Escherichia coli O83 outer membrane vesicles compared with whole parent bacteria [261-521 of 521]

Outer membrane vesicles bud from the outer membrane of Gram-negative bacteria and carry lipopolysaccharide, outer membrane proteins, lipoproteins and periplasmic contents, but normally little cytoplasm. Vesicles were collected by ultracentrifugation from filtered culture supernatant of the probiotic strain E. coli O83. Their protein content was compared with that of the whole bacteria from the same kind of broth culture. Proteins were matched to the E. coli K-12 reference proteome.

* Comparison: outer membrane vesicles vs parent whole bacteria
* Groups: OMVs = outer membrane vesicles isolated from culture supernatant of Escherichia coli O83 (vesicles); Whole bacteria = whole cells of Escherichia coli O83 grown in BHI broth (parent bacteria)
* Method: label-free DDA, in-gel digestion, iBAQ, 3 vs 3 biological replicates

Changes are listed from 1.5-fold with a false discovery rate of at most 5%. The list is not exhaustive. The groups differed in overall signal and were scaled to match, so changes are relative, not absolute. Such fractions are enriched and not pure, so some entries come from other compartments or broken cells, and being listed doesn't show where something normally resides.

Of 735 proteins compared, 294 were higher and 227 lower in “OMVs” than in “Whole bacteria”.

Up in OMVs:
* tolC, Outer membrane protein TolC [9.1-fold, q=0.009]
* rsmH, Ribosomal RNA small subunit methyltransferase H [8.9-fold, q=0.0002]
* efeO, Iron uptake system component EfeO [8.2-fold, q=0.0006]
* ydgH, Protein YdgH [8.2-fold, q=1e-05]
* rplK, Large ribosomal subunit protein uL11 [8-fold, q=4e-05]
* ycfP, UPF0227 protein YcfP [7.8-fold, q=3e-05]
* rpsP, Small ribosomal subunit protein bS16 [7.8-fold, q=0.0003]
* rplF, Large ribosomal subunit protein uL6 [7.7-fold, q=7e-06]
* cpoB, Cell division coordinator CpoB [7.7-fold, q=0.0002]
* rplS, Large ribosomal subunit protein bL19 [7.6-fold, q=6e-06]
* minE, Cell division topological specificity factor [7.6-fold, q=0.0006]
* rpmA, Large ribosomal subunit protein bL27 [7.3-fold, q=6e-05]
* cirA, Colicin I receptor [7.2-fold, q=0.0004]
* rsmA, Ribosomal RNA small subunit methyltransferase A [7-fold, q=0.01]
* rsmC, Ribosomal RNA small subunit methyltransferase C [6.9-fold, q=0.0001]
* glnQ, Glutamine transport ATP-binding protein GlnQ [6.9-fold, q=0.0003]
* bipA, Large ribosomal subunit assembly factor BipA [6.8-fold, q=0.0002]
* tmaR, Pole-localizer protein TmaR [6.8-fold, q=0.04]
* rpsK, Small ribosomal subunit protein uS11 [6.6-fold, q=1e-05]
* nadE, NH(3)-dependent NAD(+) synthetase [6.5-fold, q=0.0004]
* tolB, Tol-Pal system protein TolB [6.5-fold, q=9e-05]
* yceF, 7-methyl-GTP pyrophosphatase [6.3-fold, q=0.0002]
* rpsD, Small ribosomal subunit protein uS4 [6.2-fold, q=3e-05]
* dnaJ, Chaperone protein DnaJ [6.2-fold, q=0.008]
* accC, Biotin carboxylase [6.1-fold, q=0.0001]
* fabA, 3-hydroxydecanoyl-[acyl-carrier-protein] dehydratase [5.9-fold, q=9e-05]
* sodC, Superoxide dismutase [Cu-Zn] [5.9-fold, q=0.0005]
* thyA, Thymidylate synthase [5.8-fold, q=0.007]
* ffh, Signal recognition particle protein [5.8-fold, q=0.02]
* ybaB, Nucleoid-associated protein YbaB [5.7-fold, q=0.003]
* rplO, Large ribosomal subunit protein uL15 [5.6-fold, q=9e-05]
* rplV, Large ribosomal subunit protein uL22 [5.6-fold, q=4e-05]
* rplW, Large ribosomal subunit protein uL23 [5.4-fold, q=0.0002]
* mreB, Cell shape-determining protein MreB [5.2-fold, q=0.0008]
* ettA, Energy-dependent translational throttle protein EttA [5.2-fold, q=0.007]
* rplN, Large ribosomal subunit protein uL14 [5.2-fold, q=8e-05]
* rpsT, Small ribosomal subunit protein bS20 [5.1-fold, q=0.0001]
* gatC, PTS system galactitol-specific EIIC component [4.9-fold, q=0.003]
* lptB, Lipopolysaccharide export system ATP-binding protein LptB [4.8-fold, q=0.004]
* deaD, ATP-dependent RNA helicase DeaD [4.7-fold, q=0.04]
* rplJ, Large ribosomal subunit protein uL10 [4.7-fold, q=0.0002]
* osmY, Osmotically-inducible protein Y [4.6-fold, q=0.0002]
* trxA, Thioredoxin 1 [4.6-fold, q=0.003]
* proB, Glutamate 5-kinase [4.6-fold, q=0.01]
* cbpA, Curved DNA-binding protein [4.5-fold, q=0.006]
* feoB, Fe(2+) transporter FeoB [4.5-fold, q=0.003]
* degP, Periplasmic serine endoprotease DegP [4.4-fold, q=0.002]
* rpsR, Small ribosomal subunit protein bS18 [4.4-fold, q=0.0003]
* mtnN, 5'-methylthioadenosine/S-adenosylhomocysteine nucleosidase [4.3-fold, q=0.002]
* murA, UDP-N-acetylglucosamine 1-carboxyvinyltransferase [4.3-fold, q=0.003]
* pyrG, CTP synthase [4.3-fold, q=9e-05]
* rpsJ, Small ribosomal subunit protein uS10 [4.3-fold, q=0.0001]
* rpmC, Large ribosomal subunit protein uL29 [4.2-fold, q=0.0001]
* zinT, Metal-binding protein ZinT [4.1-fold, q=0.01]
* rpsQ, Small ribosomal subunit protein uS17 [4-fold, q=0.002]
* galU, UTP--glucose-1-phosphate uridylyltransferase [3.9-fold, q=0.0003]
* rlmJ, Ribosomal RNA large subunit methyltransferase J [3.9-fold, q=0.002]
* hypE, Carbamoyl dehydratase HypE [3.8-fold, q=0.03]
* yibL, Uncharacterized protein YibL [3.8-fold, q=0.002]
* yjbJ, UPF0337 protein YjbJ [3.8-fold, q=0.0005]
* fabI, Enoyl-[acyl-carrier-protein] reductase [NADH] FabI [3.7-fold, q=0.0002]
* rplQ, Large ribosomal subunit protein bL17 [3.6-fold, q=0.0007]
* ftsZ, Cell division protein FtsZ [3.6-fold, q=0.02]
* bioB, Biotin synthase [3.4-fold, q=0.009]
* nadB, L-aspartate oxidase [3.4-fold, q=0.002]
* uspD, Universal stress protein D [3.4-fold, q=0.001]
* rpsO, Small ribosomal subunit protein uS15 [3.3-fold, q=0.0003]
* srmB, ATP-dependent RNA helicase SrmB [3.3-fold, q=0.01]
* rpsH, Small ribosomal subunit protein uS8 [3.3-fold, q=0.0001]
* ppiA, Peptidyl-prolyl cis-trans isomerase A [3.3-fold, q=0.006]
* ppnN, Pyrimidine/purine nucleotide 5'-monophosphate nucleosidase [3.3-fold, q=0.03]
* gntR, HTH-type transcriptional regulator GntR [3.2-fold, q=0.0009]
* smpB, SsrA-binding protein [3.2-fold, q=0.01]
* speD, S-adenosylmethionine decarboxylase proenzyme [3.2-fold, q=0.009]
* potD, Spermidine/putrescine-binding periplasmic protein [3.2-fold, q=0.0003]
* rpsN, Small ribosomal subunit protein uS14 [3.2-fold, q=0.01]
* rplR, Large ribosomal subunit protein uL18 [3.1-fold, q=0.001]
* fre, NAD(P)H-flavin reductase [3.1-fold, q=0.03]
* alaS, Alanine--tRNA ligase [3.1-fold, q=0.0008]
* secA, Protein translocase subunit SecA [3.1-fold, q=0.02]
* rbsB, Ribose import binding protein RbsB [3-fold, q=0.001]
* dacA, D-alanyl-D-alanine carboxypeptidase DacA [2.9-fold, q=0.04]
* zapA, Cell division protein ZapA [2.9-fold, q=0.05]
* uspF, Universal stress protein F [2.9-fold, q=0.04]
* rplA, Large ribosomal subunit protein uL1 [2.8-fold, q=0.0002]
* atpG, ATP synthase gamma chain [2.8-fold, q=0.0005]
* hdeB, Acid stress chaperone HdeB [2.8-fold, q=0.02]
* fabF, 3-oxoacyl-[acyl-carrier-protein] synthase 2 [2.8-fold, q=0.0006]
* htpG, Chaperone protein HtpG [2.7-fold, q=0.0006]
* ileS, Isoleucine--tRNA ligase [2.6-fold, q=0.003]
* slyX, Protein SlyX [2.6-fold, q=0.02]
* rplC, Large ribosomal subunit protein uL3 [2.6-fold, q=0.0005]
* diaA, DnaA initiator-associating protein DiaA [2.6-fold, q=0.02]
* rpmD, Large ribosomal subunit protein uL30 [2.6-fold, q=0.008]
* atpH, ATP synthase subunit delta [2.6-fold, q=0.02]
* rpsS, Small ribosomal subunit protein uS19 [2.5-fold, q=0.002]
* fruK, 1-phosphofructokinase [2.5-fold, q=0.02]
* modA, Molybdate-binding protein ModA [2.5-fold, q=0.0007]
* rplD, Large ribosomal subunit protein uL4 [2.5-fold, q=0.004]
* pykF, Pyruvate kinase I [2.4-fold, q=0.005]
* trpS, Tryptophan--tRNA ligase [2.4-fold, q=0.006]
* atpA, ATP synthase subunit alpha [2.4-fold, q=0.002]
* gdhA, NADP-specific glutamate dehydrogenase [2.3-fold, q=0.04]
* A0A6D2W0J9 [2.3-fold, q=0.04]
* carB, Carbamoyl phosphate synthase large chain [2.3-fold, q=0.005]
* hslU, ATP-dependent protease ATPase subunit HslU [2.2-fold, q=0.01]
* atpD, ATP synthase subunit beta [2.2-fold, q=0.003]
* eco, Ecotin [2.2-fold, q=0.03]
* thiE, Thiamine-phosphate synthase [2.1-fold, q=0.04]
* fbp, Fructose-1,6-bisphosphatase class 1 [2.1-fold, q=0.02]
* cmk, Cytidylate kinase [2.1-fold, q=0.02]
* dsbC, Thiol:disulfide interchange protein DsbC [2.1-fold, q=0.02]
* fur, Ferric uptake regulation protein [2.1-fold, q=0.003]
* kdsB, 3-deoxy-manno-octulosonate cytidylyltransferase [2.1-fold, q=0.01]
* yhbY, RNA-binding protein YhbY [2.1-fold, q=0.01]
* hupA, DNA-binding protein HU-alpha [2-fold, q=0.007]
* manX, PTS system mannose-specific EIIAB component [2-fold, q=0.05]
* yciO, Uncharacterized protein YciO [2-fold, q=0.04]
* glnH, Glutamine-binding periplasmic protein [1.9-fold, q=0.01]
* clpB, Chaperone protein ClpB [1.9-fold, q=0.004]
* tig, Trigger factor [1.9-fold, q=0.03]
* rplB, Large ribosomal subunit protein uL2 [1.9-fold, q=0.01]
* rplE, Large ribosomal subunit protein uL5 [1.9-fold, q=0.01]
* tatA, Sec-independent protein translocase protein TatA [1.8-fold, q=0.05]
* rplI, Large ribosomal subunit protein bL9 [1.8-fold, q=0.01]
* rpsF, Small ribosomal subunit protein bS6 [1.7-fold, q=0.04]
* pta, Phosphate acetyltransferase [1.7-fold, q=0.01]
* gltA, Citrate synthase [1.7-fold, q=0.02]
* ygiW, Protein YgiW [1.6-fold, q=0.01]
* metK, S-adenosylmethionine synthase [1.6-fold, q=0.02]
* rpoC, DNA-directed RNA polymerase subunit beta' [1.5-fold, q=0.02]

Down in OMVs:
* maeB, NADP-dependent malic enzyme [10-fold, q=0.002]
* slyD, FKBP-type peptidyl-prolyl cis-trans isomerase SlyD [10-fold, q=0.001]
* adk, Adenylate kinase [9.8-fold, q=0.0002]
* ssb, Single-stranded DNA-binding protein [9.6-fold, q=0.0002]
* rraB, Regulator of ribonuclease activity B [9.6-fold, q=0.0001]
* gnsB, Protein GnsB [9.3-fold, q=0.0003]
* ahpF, Alkyl hydroperoxide reductase subunit F [9.3-fold, q=2e-05]
* trxB, Thioredoxin reductase [9.2-fold, q=7e-05]
* glnS, Glutamine--tRNA ligase [8.9-fold, q=0.005]
* deoC, Deoxyribose-phosphate aldolase [8.7-fold, q=8e-05]
* def, Peptide deformylase [8.5-fold, q=0.0002]
* glyS, Glycine--tRNA ligase beta subunit [8.5-fold, q=0.0003]
* wrbA, NAD(P)H dehydrogenase (quinone) [8.4-fold, q=2e-05]
* narH, Respiratory nitrate reductase 1 beta chain [8.3-fold, q=0.0005]
* lpdA, Dihydrolipoyl dehydrogenase [8.1-fold, q=2e-05]
* ppiB, Peptidyl-prolyl cis-trans isomerase B [8.1-fold, q=3e-05]
* dcyD, D-cysteine desulfhydrase [8.1-fold, q=0.001]
* menB, 1,4-dihydroxy-2-naphthoyl-CoA synthase [8-fold, q=0.003]
* dcd, dCTP deaminase [8-fold, q=0.0005]
* udp, Uridine phosphorylase [7.7-fold, q=2e-05]
* A0A6D2WQ28 [7.4-fold, q=0.001]
* narG, Respiratory nitrate reductase 1 alpha chain [7.4-fold, q=0.02]
* pyrC, Dihydroorotase [7-fold, q=0.003]
* cnoX, Chaperedoxin [7-fold, q=0.0008]
* topA, DNA topoisomerase 1 [6.9-fold, q=0.003]
* yjdC, HTH-type transcriptional regulator YjdC [6.6-fold, q=0.0004]
* yggX, Probable Fe(2+)-trafficking protein [6.6-fold, q=0.009]
* yqhD, NADPH-dependent aldehyde reductase YqhD [6.5-fold, q=0.001]
* ftsH, ATP-dependent zinc metalloprotease FtsH [6.4-fold, q=0.005]
* rlmL, Ribosomal RNA large subunit methyltransferase K/L [6.4-fold, q=0.01]
* pepA, Cytosol aminopeptidase [6.2-fold, q=0.002]
* infA, Translation initiation factor IF-1 [6.1-fold, q=0.0001]
* serA, D-3-phosphoglycerate dehydrogenase [5.9-fold, q=0.05]
* ribC, Riboflavin synthase [5.8-fold, q=0.0003]
* ptsH, Phosphocarrier protein HPr [5.7-fold, q=0.02]
* yncE, Uncharacterized protein YncE [5.5-fold, q=0.04]
* clpP, ATP-dependent Clp protease proteolytic subunit [5.4-fold, q=0.0002]
* napA, Periplasmic nitrate reductase [5.2-fold, q=0.04]
* tpx, Thiol peroxidase [5.1-fold, q=0.0001]
* aceE, Pyruvate dehydrogenase E1 component [5.1-fold, q=4e-05]
* nirB, Nitrite reductase (NADH) large subunit [5.1-fold, q=0.0005]
* A0A6D2XWA2 [4.7-fold, q=0.004]
* purU, Formyltetrahydrofolate deformylase [4.7-fold, q=0.009]
* luxS, S-ribosylhomocysteine lyase [4.6-fold, q=0.0001]
* yajQ, Nucleotide-binding protein YajQ [4.5-fold, q=0.0001]
* pmbA, Metalloprotease PmbA [4.5-fold, q=0.006]
* yahK, Aldehyde reductase YahK [4.5-fold, q=0.002]
* tdk, Thymidine kinase [4.4-fold, q=0.002]
* ydfG, NADP-dependent 3-hydroxy acid dehydrogenase YdfG [4.4-fold, q=7e-05]
* serC, Phosphoserine aminotransferase [4.4-fold, q=0.0007]
* glyQ, Glycine--tRNA ligase alpha subunit [4.4-fold, q=0.0005]
* hcxB, Hydroxycarboxylate dehydrogenase B [4.4-fold, q=0.01]
* gyrA, DNA gyrase subunit A [4.4-fold, q=0.001]
* metE, 5-methyltetrahydropteroyltriglutamate--homocysteine methyltransferase [4.4-fold, q=0.03]
* rcnB, Nickel/cobalt homeostasis protein RcnB [4.3-fold, q=0.002]
* hslV, ATP-dependent protease subunit HslV [4.2-fold, q=0.002]
* A0A6D2W6C1 [4-fold, q=0.006]
* sodA, Superoxide dismutase [Mn] [3.9-fold, q=0.02]
* atpE, ATP synthase subunit c [3.9-fold, q=0.0009]
* fabZ, 3-hydroxyacyl-[acyl-carrier-protein] dehydratase FabZ [3.8-fold, q=0.04]
* murE, UDP-N-acetylmuramoyl-L-alanyl-D-glutamate--2,6-diaminopimelate ligase [3.7-fold, q=0.01]
* accB, Biotin carboxyl carrier protein of acetyl-CoA carboxylase [3.7-fold, q=0.002]
* azoR, FMN-dependent NADH:quinone oxidoreductase [3.6-fold, q=0.008]
* metG, Methionine--tRNA ligase [3.6-fold, q=0.0006]
* lysU, Lysine--tRNA ligase, heat inducible [3.6-fold, q=7e-05]
* yhhX, Uncharacterized oxidoreductase YhhX [3.5-fold, q=0.002]
* gmhB, D-glycero-beta-D-manno-heptose-1,7-bisphosphate 7-phosphatase [3.4-fold, q=0.05]
* tktB, Transketolase 2 [3.4-fold, q=0.002]
* glmS, Glutamine--fructose-6-phosphate aminotransferase [isomerizing] [3.4-fold, q=0.0001]
* apt, Adenine phosphoribosyltransferase [3.4-fold, q=0.002]
* ddlA, D-alanine--D-alanine ligase A [3.4-fold, q=0.002]
* acs, Acetyl-coenzyme A synthetase [3.4-fold, q=0.04]
* ldhA, D-lactate dehydrogenase [3.4-fold, q=0.0003]
* leuS, Leucine--tRNA ligase [3.4-fold, q=0.0009]
* pfkB, ATP-dependent 6-phosphofructokinase isozyme 2 [3.4-fold, q=0.001]
* truD, tRNA pseudouridine synthase D [3.3-fold, q=0.01]
* gshA, Glutamate--cysteine ligase [3.3-fold, q=0.01]
* hemB, Delta-aminolevulinic acid dehydratase [3.2-fold, q=0.01]
* proS, Proline--tRNA ligase [3.2-fold, q=0.0005]
* ppc, Phosphoenolpyruvate carboxylase [3.2-fold, q=0.001]
* ppk, Polyphosphate kinase [3.2-fold, q=0.01]
* hchA, Protein/nucleic acid deglycase 1 [3.1-fold, q=0.0004]
* ispG, 4-hydroxy-3-methylbut-2-en-1-yl diphosphate synthase (flavodoxin) [3.1-fold, q=0.0006]
* yaeH, UPF0325 protein YaeH [3-fold, q=0.02]
* acuI, Probable acrylyl-CoA reductase AcuI [3-fold, q=0.009]
* thiI, tRNA sulfurtransferase [3-fold, q=0.006]
* rplL, Large ribosomal subunit protein bL12 [3-fold, q=0.0005]
* bfr, Bacterioferritin [2.9-fold, q=0.0008]
* sucA, 2-oxoglutarate dehydrogenase E1 component [2.9-fold, q=0.003]
* fklB, FKBP-type 22 kDa peptidyl-prolyl cis-trans isomerase [2.9-fold, q=0.002]
* sucC, Succinate--CoA ligase [ADP-forming] subunit beta [2.9-fold, q=0.002]
* sbp, Sulfate-binding protein [2.9-fold, q=0.02]
* ynjE, Thiosulfate sulfurtransferase YnjE [2.8-fold, q=0.02]
* pnp, Polyribonucleotide nucleotidyltransferase [2.7-fold, q=0.004]
* hcp, Hydroxylamine reductase [2.7-fold, q=0.03]
* wecB, UDP-N-acetylglucosamine 2-epimerase [2.7-fold, q=0.01]
* dapB, 4-hydroxy-tetrahydrodipicolinate reductase [2.6-fold, q=0.02]
* yebC, Probable transcriptional regulatory protein YebC [2.6-fold, q=0.02]
* yceD, Large ribosomal RNA subunit accumulation protein YceD [2.5-fold, q=0.009]
* ribD, Riboflavin biosynthesis protein RibD [2.4-fold, q=0.05]
* ftnA, Bacterial non-heme ferritin [2.4-fold, q=0.001]
* miaB, tRNA-2-methylthio-N(6)-dimethylallyladenosine synthase [2.4-fold, q=0.03]
* cysI, Sulfite reductase [NADPH] hemoprotein beta-component [2.4-fold, q=0.03]
* hemE, Uroporphyrinogen decarboxylase [2.4-fold, q=0.006]
* zwf, Glucose-6-phosphate 1-dehydrogenase [2.4-fold, q=0.007]
* hisJ, Histidine-binding periplasmic protein [2.3-fold, q=0.04]
* map, Methionine aminopeptidase [2.3-fold, q=0.04]
* alr, Alanine racemase, biosynthetic [2.3-fold, q=0.05]
* cysP, Thiosulfate-binding protein [2.3-fold, q=0.005]
* fepA, Ferrienterobactin receptor [2.2-fold, q=0.05]
* tktA, Transketolase 1 [2.2-fold, q=0.01]
* oppA, Periplasmic oligopeptide-binding protein OppA [2.2-fold, q=0.01]
* glpK, Glycerol kinase [2.1-fold, q=0.007]
* moaB, Molybdenum cofactor biosynthesis protein B [2.1-fold, q=0.03]
* tufB/tufA, Elongation factor Tu 2 [2.1-fold, q=0.004]
* eda, KHG/KDPG aldolase [2-fold, q=0.006]
* phoP, Transcriptional regulatory protein PhoP [2-fold, q=0.02]
* prs, Ribose-phosphate pyrophosphokinase [2-fold, q=0.04]
* pflB, Formate acetyltransferase 1 [1.9-fold, q=0.004]
* greA, Transcription elongation factor GreA [1.9-fold, q=0.005]
* rho, Transcription termination factor Rho [1.8-fold, q=0.01]
* stpA, DNA-binding protein StpA [1.8-fold, q=0.009]
* rplX, Large ribosomal subunit protein uL24 [1.8-fold, q=0.02]
* sspA, Stringent starvation protein A [1.7-fold, q=0.03]
* glmM, Phosphoglucosamine mutase [1.7-fold, q=0.03]
* hldD, ADP-L-glycero-D-manno-heptose-6-epimerase [1.7-fold, q=0.007]
* aceF, Dihydrolipoyllysine-residue acetyltransferase component of pyruvate dehydrogenase complex [1.6-fold, q=0.009]
* valS, Valine--tRNA ligase [1.6-fold, q=0.02]
* eno, Enolase [1.5-fold, q=0.03]
* adiA, Biodegradative arginine decarboxylase [1.5-fold, q=0.03]